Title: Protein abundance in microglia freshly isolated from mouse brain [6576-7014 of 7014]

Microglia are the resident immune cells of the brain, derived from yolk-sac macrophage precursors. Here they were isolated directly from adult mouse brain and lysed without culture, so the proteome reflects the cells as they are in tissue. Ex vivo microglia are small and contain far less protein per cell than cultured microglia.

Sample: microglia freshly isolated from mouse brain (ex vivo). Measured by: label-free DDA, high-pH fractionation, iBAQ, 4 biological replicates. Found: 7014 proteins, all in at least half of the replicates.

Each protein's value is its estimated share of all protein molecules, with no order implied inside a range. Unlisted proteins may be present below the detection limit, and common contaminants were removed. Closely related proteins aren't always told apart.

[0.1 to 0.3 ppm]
* Abcc5 ATP-binding cassette sub-family C member 5
* Abcc8 ATP-binding cassette sub-family C member 8
* Abhd2 Monoacylglycerol lipase ABHD2
* Acap3 Arf-GAP with coiled-coil, ANK repeat and PH domain-containing protein
* Adam22 Disintegrin and metalloproteinase domain-containing protein 22
* Adam23 Disintegrin and metalloproteinase domain-containing protein 23
* Adipor1 Adiponectin receptor protein 1
* Agap2 Arf-GAP with GTPase, ANK repeat and PH domain-containing protein 2
* Aifm3 Apoptosis-inducing factor 3
* Akap11 A kinase anchor protein 11
* Alms1 Centrosome-associated protein ALMS1
* Ankrd26 Ankyrin repeat domain-containing protein 26
* Ankrd27 Ankyrin repeat domain-containing protein 27
* Apbb1 Amyloid beta precursor protein binding family B member 1
* Apc Adenomatous polyposis coli protein
* Aplp1 Amyloid beta precursor like protein 1
* Arel1 Apoptosis-resistant E3 ubiquitin protein ligase 1
* Arhgap35 Rho GTPase-activating protein 35
* Arid5a AT-rich interactive domain-containing protein 5A
* Asnsd1 Asparagine synthetase domain-containing protein 1
* Atad5 ATPase family AAA domain-containing protein 5
* Atg14 Beclin 1-associated autophagy-related key regulator
* Atmin ATM interactor
* B3galt4 Beta-1,3-galactosyltransferase 4
* Bahd1 Bromo adjacent homology domain-containing 1 protein
* Bcl6 B-cell lymphoma 6 protein homolog
* Birc2 Baculoviral IAP repeat-containing protein 2
* Bmpr2 Bone morphogenetic protein receptor type-2
* Brpf3 Bromodomain and PHD finger-containing protein 3
* Brwd3 Bromodomain and WD repeat-containing protein 3
* Btbd17 BTB/POZ domain-containing protein 17
* Cacnb2 Voltage-dependent L-type calcium channel subunit beta-2
* Ccdc61 Centrosomal protein CCDC61
* Cep112 Centrosomal protein of 112 kDa
* Cep20 Centrosomal protein 20
* Cep44 Centrosomal protein of 44 kDa
* Cep70 Centrosomal protein of 70 kDa
* Chsy1 Chondroitin sulfate synthase 1
* Ckap2l Cytoskeleton-associated protein 2-like
* Clk4 Dual specificity protein kinase CLK4
* Clstn2 Calsyntenin-2
* Cry1 Cryptochrome-1
* Ctnna2 Catenin alpha-2
* Ctnnal1 Alpha-catulin
* Dcaf10 DDB1- and CUL4-associated factor 10
* Dclre1c Protein artemis
* Dgke Diacylglycerol kinase epsilon
* Dmd Dystrophin
* Dnajc14 DnaJ homolog subfamily C member 14
* Dnajc6 Auxilin
* Dock6 Dedicator of cytokinesis protein 6
* Dync2h1 Cytoplasmic dynein 2 heavy chain 1
* Ece1 Endothelin-converting enzyme 1
* Entpd4 Ectonucleoside triphosphate diphosphohydrolase 4
* Entr1 Endosome-associated-trafficking regulator 1
* Fam110a Protein FAM110A
* Farp2 FERM, ARHGEF and pleckstrin domain-containing protein 2
* Fbxw2 F-box/WD repeat-containing protein 2
* Fem1aa/Fem1al Protein fem-1 homolog A-A
* Fem1b Protein fem-1 homolog B
* Fmod Fibromodulin
* Fry Protein furry homolog
* Fut11 GDP-fucose protein O-fucosyltransferase 4
* Galnt11 Polypeptide N-acetylgalactosaminyltransferase 11
* Gfod2 Glucose-fructose oxidoreductase domain-containing protein 2
* Gpbp1l1 Vasculin-like protein 1
* Gpn2 GPN-loop GTPase 2
* Gprasp2 G-protein coupled receptor-associated sorting protein 2
* Gramd4 GRAM domain-containing protein 4
* Gria2 Glutamate receptor 2
* Gsdma/Gsdma2 Gasdermin-A
* H2-Aa H-2 class II histocompatibility antigen, A-U alpha chain
* Hapln1 Hyaluronan and proteoglycan link protein 1
* Haspin Serine/threonine-protein kinase haspin
* Hsd3b7 3 beta-hydroxysteroid dehydrogenase type 7
* Ift172 Intraflagellar transport protein 172 homolog
* Il4r Interleukin-4 receptor subunit alpha
* Ip6k1 Inositol hexakisphosphate kinase 1
* Irs2 Insulin receptor substrate 2
* Itga9 Integrin alpha-9
* Jcad Junctional cadherin 5-associated protein
* Kat6b Histone acetyltransferase KAT6B
* Katnal1 Katanin p60 ATPase-containing subunit A-like 1
* Kcnk13 Potassium channel subfamily K member 13
* Kmt5a N-lysine methyltransferase KMT5A
* Kxd1 KxDL motif-containing protein 1
* Limch1 LIM and calponin homology domains-containing protein 1
* Lrrc3 Leucine-rich repeat-containing protein 3
* Lrrcc1 Leucine-rich repeat and coiled-coil domain-containing protein 1
* Lyrm2 LYR motif-containing protein 2
* Lysmd3 LysM and putative peptidoglycan-binding domain-containing protein 3
* Marchf6 E3 ubiquitin-protein ligase MARCHF6
* Med12l Mediator of RNA polymerase II transcription subunit 12-like protein
* Mgat4b Alpha-1,3-mannosyl-glycoprotein 4-beta-N-acetylglucosaminyltransferase B
* Mphosph9 M-phase phosphoprotein 9
* Mpo Myeloperoxidase
* Mrc2 C-type mannose receptor 2
* Mxra7 Matrix-remodeling-associated protein 7
* Naa60 N-alpha-acetyltransferase 60
* Ncan Neurocan core protein
* Ndst2 Bifunctional heparan sulfate N-deacetylase/N-sulfotransferase 2
* Neu3 Sialidase-3
* Neurl3 E3 ubiquitin-protein ligase NEURL3
* Ntrk2 BDNF/NT-3 growth factors receptor
* Otud1 OTU domain-containing protein 1
* Pced1b PC-esterase domain-containing protein 1B
* Pde4b Phosphodiesterase
* Pex11g Peroxisomal membrane protein 11C
* Phldb1 Pleckstrin homology-like domain family B member 1
* Pltp Phospholipid transfer protein
* Plxna4 Plexin-A4
* Plxnb1 Plexin-B1
* Podxl Podocalyxin
* Pof1b Protein POF1B
* Polg2 DNA polymerase subunit gamma-2
* Polm DNA-directed DNA/RNA polymerase mu
* Ppm1k Protein phosphatase Mn(2+)-dependent 1K
* Pwwp2b PWWP domain containing 2B
* Q8K2W9 Uncharacterized protein C14orf93 homolog
* Q9D9H8 Mitochondrial protein C2orf69 homolog
* Rap1gap Rap1 GTPase-activating protein 1
* Rapgef3 Rap guanine nucleotide exchange factor 3
* Rasa2 Ras GTPase-activating protein 2
* Rasal2 RAS protein activator like 2
* Rbms2 RNA-binding motif, single-stranded-interacting protein 2
* Rfx7 DNA-binding protein RFX7
* Rfxank DNA-binding protein RFXANK
* Rph3a Rabphilin-3A
* Sacs Sacsin
* Sgip1 SH3-containing GRB2-like protein 3-interacting protein 1
* Slc16a2 Monocarboxylate transporter 8
* Slc25a28 Mitoferrin-2
* Slc32a1 Vesicular inhibitory amino acid transporter
* Slc7a1 High affinity cationic amino acid transporter 1
* Snapc2 snRNA-activating protein complex subunit 2
* Snx25 Sorting nexin-25
* Spata2 Spermatogenesis-associated protein 2
* Sv2b Synaptic vesicle glycoprotein 2B
* Tafazzin Tafazzin
* Tcea2 Transcription elongation factor A protein 2
* Tgtp1/Tgtp2 T-cell-specific guanine nucleotide triphosphate-binding protein 1
* Tlr5 Toll-like receptor 5
* Tmc6 Transmembrane channel-like protein 6
* Tmem229a Transmembrane protein 229A
* Tmem62 Transmembrane protein 62
* Tmem94 Transmembrane protein 94
* Tnik Traf2 and NCK-interacting protein kinase
* Tnrc6c Trinucleotide repeat-containing gene 6C protein
* Tpgs1 Tubulin polyglutamylase complex subunit 1
* Tpsb2 Tryptase beta-2
* Trps1 Zinc finger transcription factor Trps1
* Trpv4 Transient receptor potential cation channel subfamily V member 4
* Tsr3 18S rRNA aminocarboxypropyltransferase
* Ttc17 Tetratricopeptide repeat protein 17
* Txndc11 Thioredoxin domain-containing protein 11
* Tyk2 Non-receptor tyrosine-protein kinase TYK2
* Urgcp Up-regulator of cell proliferation
* Usp33 Ubiquitin carboxyl-terminal hydrolase 33
* Wipf2 WAS/WASL-interacting protein family member 2
* Wwc2 Protein WWC2
* Zbtb40 Zinc finger and BTB domain containing 40
* Zfp26 Zinc finger protein 26
* Zfp60 Zinc finger protein 60
* Zfp64 Zinc finger protein 64
* Zmym1 Zinc finger, MYM domain containing 1
* Znf12 Zinc finger protein 12
* Znf32 Zinc finger protein 32
* Znf76 Zinc finger protein 76

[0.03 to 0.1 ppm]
* Aasdh Beta-alanine-activating enzyme
* Aatk Serine/threonine-protein kinase LMTK1
* Abca7 ATP-binding cassette sub-family A member 7
* Abcb4 Phosphatidylcholine translocator ABCB4
* Ace Angiotensin-converting enzyme
* Acta1 Actin, alpha skeletal muscle
* Akap6 A-kinase anchor protein 6
* Ank3 Ankyrin-3
* Anks1b Ankyrin repeat and sterile alpha motif domain-containing protein 1B
* Antxr1 Anthrax toxin receptor 1
* Apba3 Amyloid-beta A4 precursor protein-binding family A member 3
* Arhgap32 Rho GTPase-activating protein 32
* Arhgef17 Rho guanine nucleotide exchange factor 17
* Asap2 Arf-GAP with SH3 domain, ANK repeat and PH domain-containing protein 2
* Asb7 Ankyrin repeat and SOCS box protein 7
* Ash1l Histone-lysine N-methyltransferase ASH1L
* Atp13a3 Polyamine-transporting ATPase 13A3
* Atrn Attractin
* B4galt3 Beta-1,4-galactosyltransferase 3
* Bach2 Transcription regulator protein BACH2
* Bbs7 BBSome complex member BBS7
* Bcar3 Breast cancer anti-estrogen resistance protein 3 homolog
* Bhmt Betaine--homocysteine S-methyltransferase 1
* Bltp1 Bridge-like lipid transfer protein family member 1
* Bsn Protein bassoon
* C2cd3 C2 domain-containing protein 3
* Cacna2d1 Voltage-dependent calcium channel subunit alpha-2/delta-1
* Capn5 Calpain-5
* Ccdc102a Coiled-coil domain-containing protein 102A
* Ccr1 C-C chemokine receptor type 1
* Cdh6 Cadherin-6
* Cenpf Centromere protein F
* Cep164 Centrosomal protein of 164 kDa
* Cep76 Centrosomal protein of 76 kDa
* Cfap97 Cilia- and flagella-associated protein 97
* Cir1 Corepressor interacting with RBPJ 1
* Cntln Centlein
* Cntn2 Contactin-2
* Col5a1 Collagen alpha-1(V) chain
* Cptp Ceramide-1-phosphate transfer protein
* Cramp1 Protein cramped-like
* Csf3r Granulocyte colony-stimulating factor receptor
* Csnk1g2 Casein kinase I isoform gamma-2
* Csnk1g3 Casein kinase I isoform gamma-3
* Ctnnd2 Catenin delta-2
* Deaf1 Deformed epidermal autoregulatory factor 1 homolog
* Depdc7 DEP domain-containing protein 7
* Dgka Diacylglycerol kinase alpha
* Dhx32 Putative pre-mRNA-splicing factor ATP-dependent RNA helicase DHX32
* Diras2 GTP-binding protein Di-Ras2
* Dnah10 Dynein, axonemal, heavy chain 10
* Dusp6 Dual specificity protein phosphatase 6
* Ect2 Protein ECT2
* Efnb1 Ephrin-B1
* Epm2a Laforin
* Ercc6 DNA excision repair protein ERCC-6
* Eya4 Protein phosphatase EYA4
* Faap100 Fanconi anemia core complex-associated protein 100
* Fam89b Leucine repeat adapter protein 25
* Fastkd3 FAST kinase domain-containing protein 3, mitochondrial
* Fbxo10 F-box only protein 10
* Fbxw8 F-box/WD repeat-containing protein 8
* Fgr Tyrosine-protein kinase Fgr
* Fkrp Ribitol 5-phosphate transferase FKRP
* Fktn Ribitol-5-phosphate transferase FKTN
* Foxo4 Forkhead box protein O4
* Fzr1 Fizzy-related protein homolog
* Gas2l1 GAS2-like protein 1
* Ggnbp2 Gametogenetin-binding protein 2
* Glce D-glucuronyl C5-epimerase
* Gnb1l Guanine nucleotide-binding protein subunit beta-like protein 1
* Gnb4 Guanine nucleotide-binding protein subunit beta-4
* Gpc4 Glypican-4
* Gprasp1 G-protein coupled receptor-associated sorting protein 1
* Gucy1a1 Guanylate cyclase soluble subunit alpha-1
* Hace1 E3 ubiquitin-protein ligase HACE1
* Harbi1 Putative nuclease HARBI1
* Hcn2 Potassium/sodium hyperpolarization-activated cyclic nucleotide-gated channel 2
* Hdac11 Histone deacetylase 11
* Hmgxb3 HMG box domain containing 3
* Ift140 Intraflagellar transport protein 140 homolog
* Il17ra Interleukin-17 receptor A
* Insr Insulin receptor
* Jak2 Tyrosine-protein kinase JAK2
* Jak3 Tyrosine-protein kinase JAK3
* Jarid2 Protein Jumonji
* Jph3 Junctophilin-3
* Kcna2 Potassium voltage-gated channel subfamily A member 2
* Kctd3 BTB/POZ domain-containing protein KCTD3
* Kiaa0753 Protein moonraker
* Kif1a Kinesin-like protein KIF1A
* Klhdc3 Kelch domain-containing protein 3
* Klhdc7a Kelch domain-containing protein 7A
* Klhl15 Kelch-like protein 15
* Klhl18 Kelch-like protein 18
* Klhl3 Kelch-like protein 3
* Lamb2 Laminin subunit beta-2
* Laptm4a Lysosomal-associated transmembrane protein 4A
* Lats1 Serine/threonine-protein kinase LATS1
* Lcor Ligand-dependent corepressor
* Lonrf3 LON peptidase N-terminal domain and RING finger protein 3
* Lpar5 Lysophosphatidic acid receptor 5
* Lrp10 Low-density lipoprotein receptor-related protein 10
* Mark1 Serine/threonine-protein kinase MARK1
* Mast2 Microtubule-associated serine/threonine-protein kinase 2
* Mast4 Microtubule-associated serine/threonine-protein kinase 4
* Mbd6 Methyl-CpG-binding domain protein 6
* Mcc Mutated in colorectal cancers
* Mctp1 Multiple C2 and transmembrane domain-containing protein 1
* Mfsd14a Hippocampus abundant transcript 1 protein
* Miga1 Mitoguardin 1
* Mus81 Structure-specific endonuclease subunit MUS81
* Myo5b Unconventional myosin-Vb
* Myo9a Unconventional myosin-IXa
* Nadsyn1 Glutamine-dependent NAD(+) synthetase
* Nbeal1 Neurobeachin like 1
* Nek4 Serine/threonine-protein kinase Nek4
* Nipa2 Magnesium transporter NIPA2
* Nlrp1a NACHT, LRR and PYD domains-containing protein 1a
* Nos3 Nitric oxide synthase 3
* Nova1 RNA-binding protein Nova-1
* Nrcam Neuronal cell adhesion molecule
* Nrros Transforming growth factor beta activator LRRC33
* Nuf2 Kinetochore protein Nuf2
* Orc6 Origin recognition complex subunit 6
* Pak4 Serine/threonine-protein kinase PAK 4
* Papss2 Bifunctional 3'-phosphoadenosine 5'-phosphosulfate synthase 2
* Paqr7 Membrane progestin receptor alpha
* Pcdhgc3 Protocadherin gamma-C3
* Pdgfa Platelet-derived growth factor subunit A
* Per1 Period circadian protein homolog 1
* Phkg1 Phosphorylase b kinase gamma catalytic chain, skeletal muscle/heart isoform
* Pias3 E3 SUMO-protein ligase PIAS3
* Pkn3 Serine/threonine-protein kinase N3
* Pld2 Phospholipase D2
* Pogk Pogo transposable element with KRAB domain
* Polg DNA polymerase subunit gamma-1
* Prex2 Phosphatidylinositol 3,4,5-trisphosphate-dependent Rac exchanger 2 protein
* Prkag2 5'-AMP-activated protein kinase subunit gamma-2
* Prkce Protein kinase C epsilon type
* Prkd3 Serine/threonine-protein kinase D3
* Ptpn4 Tyrosine-protein phosphatase non-receptor type 4
* Ptprs Receptor-type tyrosine-protein phosphatase S
* Pyroxd1 Pyridine nucleotide-disulfide oxidoreductase domain-containing protein 1
* Q8C4P0 Uncharacterized protein KIAA1958 homolog
* Q9CYS6 Uncharacterized protein C2orf72 homolog
* Qsox1 Sulfhydryl oxidase 1
* Rbpms2 RNA-binding protein with multiple splicing 2
* Rccd1 RCC1 domain-containing protein 1
* Rpap2 Putative RNA polymerase II subunit B1 CTD phosphatase Rpap2
* Rspry1 RING finger and SPRY domain-containing protein 1
* Rtel1 Regulator of telomere elongation helicase 1
* Samd4a Protein Smaug homolog 1
* Samtor S-adenosylmethionine sensor upstream of mTORC1
* Sh3bp5l SH3 domain-binding protein 5-like
* Sh3tc1 SH3 domain and tetratricopeptide repeats 1
* Siglec5 Sialic acid-binding Ig-like lectin 5
* Sipa1l3 Signal-induced proliferation-associated 1-like protein 3
* Slc13a5 Na(+)/citrate cotransporter
* Slc25a14 Brain mitochondrial carrier protein 1
* Slc36a4 Neutral amino acid uniporter 4
* Slc5a3 Sodium/myo-inositol cotransporter
* Slit1 Slit homolog 1 protein
* Slx1b Structure-specific endonuclease subunit SLX1
* Snapc4 snRNA-activating protein complex subunit 4
* Snx19 Sorting nexin-19
* Sprtn DNA-dependent metalloprotease SPRTN
* Srcin1 SRC kinase signaling inhibitor 1
* Stbd1 Starch-binding domain-containing protein 1
* Stk16 Serine/threonine-protein kinase 16
* Styxl2 Serine/threonine/tyrosine-interacting-like protein 2
* Swsap1 ATPase SWSAP1
* Syngap1 Ras/Rap GTPase-activating protein SynGAP
* Synpo Synaptopodin
* Synpo2 Synaptopodin-2
* Tada2a Transcriptional adapter 2-alpha
* Taf1a TATA box-binding protein-associated factor RNA polymerase I subunit A
* Talpid3 Protein TALPID3
* Tars3 Threonine--tRNA ligase 2, cytoplasmic
* Tbkbp1 TANK-binding kinase 1-binding protein 1
* Tead3/Tead1/Tead2 Transcriptional enhancer factor TEF-5
* Tesk1 Dual specificity testis-specific protein kinase 1
* Tfb2m Dimethyladenosine transferase 2, mitochondrial
* Tmem131l Transmembrane protein 131-like
* Tnks Poly [ADP-ribose] polymerase tankyrase-1
* Tprn Taperin
* Trip6 Thyroid receptor-interacting protein 6
* Trmt13 tRNA:m(4)X modification enzyme TRM13 homolog
* Trpm2 Transient receptor potential cation channel subfamily M member 2
* Tspan9 Tetraspanin-9
* Ttll5 Tubulin polyglutamylase TTLL5
* Ubxn2a UBX domain-containing protein 2A
* Uhmk1 Serine/threonine-protein kinase Kist
* Usp28 Ubiquitin carboxyl-terminal hydrolase 28
* Usp31 Ubiquitin carboxyl-terminal hydrolase
* Usp32 Ubiquitin carboxyl-terminal hydrolase 32
* Usp37 Ubiquitin carboxyl-terminal hydrolase 37
* Vps9d1 VPS9 domain-containing protein 1
* Wasf3 Actin-binding protein WASF3
* Wdcp WD repeat and coiled-coil-containing protein
* Wdr53 WD repeat-containing protein 53
* Wrn Bifunctional 3'-5' exonuclease/ATP-dependent helicase WRN
* Zbed6 Zinc finger BED domain-containing protein 6
* Zbtb43 Zinc finger and BTB domain-containing protein 43
* Zc3h12a Endoribonuclease ZC3H12A
* Zdhhc4 Palmitoyltransferase ZDHHC4
* Zfp36l1 mRNA decay activator protein ZFP36L1
* Zmym6 Zinc finger, MYM-type 6
* Znf260 Zinc finger protein 260
* Zup1 Zinc finger-containing ubiquitin peptidase 1

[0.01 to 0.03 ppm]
* Acacb Acetyl-CoA carboxylase 2
* Acot6 Acyl-coenzyme A thioesterase 6
* Ahi1 Jouberin
* Aspn Asporin
* Bbs1 BBSome complex member BBS1
* Bcorl1 BCL-6 corepressor-like protein 1
* Brca2 Breast cancer type 2 susceptibility protein homolog
* Ca8 Carbonic anhydrase-related protein
* Castor2 Cytosolic arginine sensor for mTORC1 subunit 2
* Cep104 Centrosomal protein of 104 kDa
* Cep85 Centrosomal protein of 85 kDa
* Cp Ceruloplasmin
* Cttnbp2 Cortactin-binding protein 2
* Cul9 Cullin-9
* Dpf3 Zinc finger protein DPF3
* Ephb3 Ephrin type-B receptor 3
* Ercc6l2 DNA excision repair protein ERCC-6-like 2
* Ext1 Exostosin-1
* Gabbr1 Gamma-aminobutyric acid type B receptor subunit 1
* Gabbr2 Gamma-aminobutyric acid type B receptor subunit 2
* Ltbp4 Latent-transforming growth factor beta-binding protein 4
* Mapk12 Mitogen-activated protein kinase 12
* Mpnd MPN domain-containing protein
* Pard3b Partitioning defective 3 homolog B
* Phlpp1 PH domain leucine-rich repeat-containing protein phosphatase 1
* Pitpnm2 Membrane-associated phosphatidylinositol transfer protein 2
* Plbd1 Phospholipase B-like 1
* Plekhm3 Pleckstrin homology domain-containing family M member 3
* Ptpn21 Tyrosine-protein phosphatase non-receptor type 21
* Ptprd Receptor-type tyrosine-protein phosphatase delta
* Rab3c Ras-related protein Rab-3C
* Rbm41 RNA-binding protein 41
* Rc3h2 Roquin-2
* Recql4 ATP-dependent DNA helicase Q4
* Rfwd3 E3 ubiquitin-protein ligase RFWD3
* Rxylt1 Ribitol-5-phosphate xylosyltransferase 1
* Sema4c Semaphorin-4C
* Sema7a Semaphorin-7A
* Serpinf1 Pigment epithelium-derived factor
* Sez6 Seizure protein 6
* Slc8a2 Sodium/calcium exchanger 2
* Ssh1 Protein phosphatase Slingshot homolog 1
* Swt1 Transcriptional protein SWT1
* Syt11 Synaptotagmin-11
* Sytl2 Synaptotagmin-like protein 2
* Tbc1d14 TBC1 domain family member 14
* Ticam1 TIR domain-containing adapter molecule 1
* Tnr Tenascin-R
* Trak2 Trafficking protein, kinesin binding 2
* Trim9 E3 ubiquitin-protein ligase TRIM9

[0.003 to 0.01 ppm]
* Arhgef10 Rho guanine nucleotide exchange factor 10
* Asxl1 Polycomb group protein ASXL1
* Dmwd Dystrophia myotonica WD repeat-containing protein
* Dpp10 Inactive dipeptidyl peptidase 10
* Dysf Dysferlin
* Fat4 Protocadherin Fat 4
* Folh1 Glutamate carboxypeptidase 2
* Kalrn Kalirin
* Tlr6 Toll-like receptor 6
* Tnxb Tenascin X
* Whamm WASP homolog-associated protein with actin, membranes and microtubules